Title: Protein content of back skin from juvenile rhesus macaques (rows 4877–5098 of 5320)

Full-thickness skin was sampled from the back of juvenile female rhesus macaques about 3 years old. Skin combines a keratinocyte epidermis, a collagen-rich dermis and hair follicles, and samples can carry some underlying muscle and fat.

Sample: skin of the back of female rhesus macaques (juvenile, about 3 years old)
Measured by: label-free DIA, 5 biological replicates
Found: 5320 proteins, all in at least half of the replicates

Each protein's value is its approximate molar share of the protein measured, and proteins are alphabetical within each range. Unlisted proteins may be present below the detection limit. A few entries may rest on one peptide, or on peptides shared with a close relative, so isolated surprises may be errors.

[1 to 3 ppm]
gene or accession	name
A0A1D5Q108	
A0A1D5Q2E0	
A0A1D5Q2Y4	
A0A1D5Q5U3	
A0A1D5Q693	
A0A1D5Q6B9	
A0A1D5Q6C9	
A0A1D5Q6F7	
A0A1D5Q7Z6	
A0A1D5Q803	
A0A1D5Q8B0	
A0A1D5QA16	
A0A1D5QA49	
A0A1D5QCR4	
A0A1D5QDB7	
A0A1D5QK54	
A0A1D5QKS0	
A0A1D5QLD3	
A0A1D5QN59	
A0A1D5QNM6	
A0A1D5QPX4	
A0A1D5QSW9	
A0A1D5QZX3	
A0A1D5R0J5	
A0A1D5RGF6	
A0A1D5RGI4	
A0A1D5RGN3	
A0A1D5RHG6	
A0A1D5RKM3	
ABHD10	Palmitoyl-protein thioesterase ABHD10, mitochondrial
ABI3	ABI gene family member 3
ACSM5	medium-chain acyl-CoA ligase
ADHFE1	Hydroxyacid-oxoacid transhydrogenase, mitochondrial
ADNP	Activity-dependent neuroprotector homeobox protein
ADORA2A	Cytospin-A
AFF4	ALF transcription elongation factor 4
AFTPH	Aftiphilin
AGR2	Anterior gradient 2, protein disulphide isomerase family member
AHR	Aryl hydrocarbon receptor
AJUBA	Ajuba LIM protein
ALG3	Dol-P-Man:Man(5)GlcNAc(2)-PP-Dol alpha-1,3-mannosyltransferase
ALOX12B	Arachidonate 12-lipoxygenase, 12R type
ALOX5	Polyunsaturated fatty acid 5-lipoxygenase
ANKLE2	Ankyrin repeat and LEM domain-containing protein 2
ANKRD49	Ankyrin repeat domain-containing protein 49
ANTXR1	Anthrax toxin receptor 1
ARFGEF2	ADP ribosylation factor guanine nucleotide exchange factor 2
ARHGEF40	Rho guanine nucleotide exchange factor 40
ARHGEF6	Rho guanine nucleotide exchange factor 6
AWAT1	Acyltransferase
BCAP31	B-cell receptor-associated protein
BCAT1	Branched-chain-amino-acid aminotransferase
BRD8	Bromodomain-containing protein 8
BRMS1L	BRMS1 like transcriptional repressor
CA13	Carbonic anhydrase
CCDC132	Coiled-coil domain-containing protein 132 isoform a
CD74	Ia antigen-associated invariant chain
CDC40	Pre-mRNA-processing factor 17
CDC42BPG	Serine/threonine-protein kinase MRCK gamma
CDK4	Cyclin-dependent kinase 4
CEP112	Centrosomal protein 112
CEP170	Centrosomal protein of 170 kDa
CLPB	Mitochondrial disaggregase
CPE	Carboxypeptidase E
CRELD2	protein disulfide-isomerase
CRMP1	Dihydropyrimidinase-related protein 1
CRPPA	D-ribitol-5-phosphate cytidylyltransferase
CYBB	NADPH oxidase 2
DBR1	Lariat debranching enzyme
DDX54	ATP-dependent RNA helicase DDX54
DHX16	Pre-mRNA-splicing factor ATP-dependent RNA helicase DHX16
DHX32	Putative pre-mRNA-splicing factor ATP-dependent RNA helicase DHX32
DSE	Dermatan sulfate epimerase
EEPD1	Endonuclease/exonuclease/phosphatase family domain-containing protein 1
EGK_01094	Probable ATP-dependent RNA helicase DDX20
EGK_06107	Integrator complex subunit 5
EGK_06710	PHD-type domain-containing protein
EGK_06745	Malic enzyme
EGK_08824	Phosphoinositide phospholipase C
EGK_08987	Integrin beta
EGK_09442	Endoplasmic reticulum resident protein 58
EGK_17292	Zona occludens protein 1
EGK_20131	Transforming acidic coiled-coil-containing protein C-terminal domain-containing protein
EGK_20396	Uncharacterized protein
EMG1	18S rRNA (pseudouridine(1248)-N1)-methyltransferase
EXOG	Exo/endonuclease G
EXT2	1-aminocyclopropane-1-carboxylate synthase-like protein 1
F6Q8F4	
F6REP5	
F6TVW3	
F6UCZ7	
F6UMF9	
F6YZ86	
F6Z5U1	
F7BLN5	
F7BXC4	
F7DDD4	
F7F3H5	
F7GRE8	
F7GYP6	
FAM234A	Protein FAM234A
FAM83F	Family with sequence similarity 83 member F
FAM98C	Family with sequence similarity 98 member C
FARS2	phenylalanine--tRNA ligase
FLJ44606	Glutaredoxin-like protein
FUCA2	Alpha-L-fucosidase
GATC	Glutamyl-tRNA(Gln) amidotransferase subunit C, mitochondrial
GBP6	Guanylate binding protein family member 6
GCC1	GRIP and coiled-coil domain-containing protein 1
GDAP2	Ganglioside-induced differentiation-associated protein 2
GRHL2	Grainyhead like transcription factor 2
GUCY1A2	Guanylate cyclase soluble subunit alpha-2
H2AC21	Histone H2A
HMG20A	High mobility group protein 20A
IRS1	Insulin receptor substrate 1
KCNAB2	Voltage-gated potassium channel subunit beta-2
KLHDC4	Kelch domain-containing protein 4 isoform 1
L2HGDH	L-2-hydroxyglutarate dehydrogenase, mitochondrial
LIG1	DNA ligase
LIN54	Protein lin-54 homolog
LOC100425888	Anoctamin
LOC106994543	Serpin domain-containing protein
LOC698056	DDB1- and CUL4-associated factor 13
LPCAT1	Lysophosphatidylcholine acyltransferase 1
LRIG1	Leucine rich repeats and immunoglobulin like domains 1
LRRC8A	Volume-regulated anion channel subunit LRRC8A
LRRFIP2	Leucine-rich repeat flightless-interacting protein 2
LTN1	E3 ubiquitin-protein ligase listerin
Mamu-DPA1	MHC class II protein
MAP3K7	Mitogen-activated protein kinase kinase kinase 7
MCL1	Induced myeloid leukemia cell differentiation protein Mcl-1 isoform 1
MEAK7	MTOR-associated protein MEAK7
MED1	Mediator of RNA polymerase II transcription subunit 1
MED22	Mediator of RNA polymerase II transcription subunit 22
MED23	Mediator of RNA polymerase II transcription subunit 23
MEGF6	Multiple EGF like domains 6
MFF	Mitochondrial fission factor
MGAT2	Alpha-1,6-mannosyl-glycoprotein 2-beta-N-acetylglucosaminyltransferase
MLYCD	Malonyl-CoA decarboxylase, mitochondrial
MOCS3	Adenylyltransferase and sulfurtransferase MOCS3
MRPL53	Large ribosomal subunit protein mL53
MTFR1	Mitochondrial fission regulator
MTMR1	phosphatidylinositol-3,5-bisphosphate 3-phosphatase
MTR	Methionine synthase
MTURN	Maturin
MYO1G	Myosin IG
MYO5B	Unconventional myosin-Vb
NCF2	Neutrophil cytosol factor 2
NDUFAF4	NADH dehydrogenase [ubiquinone] 1 alpha subcomplex assembly factor 4
NDUFB3	NADH dehydrogenase [ubiquinone] 1 beta subcomplex subunit 3
NEU2	exo-alpha-sialidase
NFATC2	Nuclear factor of activated T cells 2
NOTCH3	Neurogenic locus notch homolog protein 3
NPNT	Nephronectin
NQO2	Ribosyldihydronicotinamide dehydrogenase [quinone]
OCRL	Inositol polyphosphate 5-phosphatase OCRL
P3H3	procollagen-proline 3-dioxygenase
PDCD11	Protein RRP5 homolog
PDZRN3	E3 ubiquitin-protein ligase PDZRN3
PGM2L1	Glucose 1,6-bisphosphate synthase
PI4KA	Phosphatidylinositol 4-kinase alpha
PLCG1	1-phosphatidylinositol 4,5-bisphosphate phosphodiesterase gamma
PLCH2	Phosphoinositide phospholipase C
PLD2	Phospholipase
PLEKHA7	Pleckstrin homology domain-containing family A member 7
POLB	DNA polymerase
PPP1R14A	Protein phosphatase 1 regulatory subunit 14
PSTPIP2	Proline-serine-threonine phosphatase interacting protein 2
PTPRC	Receptor-type tyrosine-protein phosphatase C
PTPRS	Receptor-type tyrosine-protein phosphatase S
PWP2	Periodic tryptophan protein 2 homolog
PXK	PX domain-containing protein kinase-like protein
Q9GLR2	Demidefensin-3
RBCK1	RANBP2-type and C3HC4-type zinc finger containing 1
RBM22	Pre-mRNA-splicing factor RBM22
RBM26	RNA-binding protein 26
RIN1	Ras and Rab interactor 1
RNF113A	RING finger protein 113A
RPP30	Ribonuclease P protein subunit p30
RUSF1	RUS family member 1
SAAL1	Protein SAAL1
SELENOF	Selenoprotein F
SEPSECS	O-phosphoseryl-tRNA(Sec) selenium transferase
SERINC3	Serine incorporator 3
SERPINA5	Serpin family A member 5
SH3RF2	E3 ubiquitin-protein ligase SH3RF2
SIAE	Sialate O-acetylesterase
SIGLEC1	Sialoadhesin
SIL1	Nucleotide exchange factor SIL1
SLC29A3	Solute carrier family 29 member 3
SLC35F6	Solute carrier family 35 member F6
SPATA5L1	ATPase family gene 2 protein homolog B
SRBD1	S1 RNA-binding domain-containing protein 1
STAP2	Signal transducing adaptor family member 2
STS	Steroid sulfatase
STXBP5	Syntaxin-binding protein 5
TBC1D22B	TBC1 domain family member 22B
TCF25	Transcription factor 25
TFB1M	rRNA adenine N(6)-methyltransferase
TFIP11	Tuftelin-interacting protein 11
THADA	tRNA (32-2'-O)-methyltransferase regulator THADA
TMBIM6	Bax inhibitor 1
TMEM201	Transmembrane protein 201
TNIP1	TNFAIP3-interacting protein 1
TNS4	Tensin 4
TOR1B	Torsin family 1 member B
TRIM56	E3 ubiquitin-protein ligase TRIM56
TRMT5	tRNA (guanine(37)-N1)-methyltransferase
TSEN34	tRNA-splicing endonuclease subunit Sen34
TSR1	Pre-rRNA-processing protein TSR1 homolog
TUBGCP2	Gamma-tubulin complex component
UACA	Uveal autoantigen with coiled-coil domains and ankyrin repeats
UBQLN4	Ubiquilin-4
UTP15	U3 small nucleolar RNA-associated protein 15 homolog
VPS41	Vacuolar protein sorting-associated protein 41 homolog
WASHC4	WASH complex subunit 4
WWC1	WW and C2 domain containing 1
XPO4	Exportin-4
YEATS4	YEATS domain containing 4
YIPF3	Protein YIPF3
ZNF687	Zinc finger protein 687
ZSCAN18	Zinc finger and SCAN domain containing 18